I79_011613 – Glycylpeptide N-tetradecanoyltransferase in Cricetulus griseus [G3HLM3]

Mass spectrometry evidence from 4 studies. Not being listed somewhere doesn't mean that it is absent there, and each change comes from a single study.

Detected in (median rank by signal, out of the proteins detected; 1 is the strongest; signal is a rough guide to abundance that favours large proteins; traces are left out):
- CHO-K1 cells	no. 990 of 4400 (3 studies, 980 to 2100)
- CHO-K1GS cells	no. 2300 of 4700 (1 study)

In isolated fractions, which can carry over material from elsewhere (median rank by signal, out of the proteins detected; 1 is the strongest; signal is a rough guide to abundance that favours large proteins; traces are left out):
- CHO cells, subcellular fractions pooled	no. 1300 of 4600 (1 study)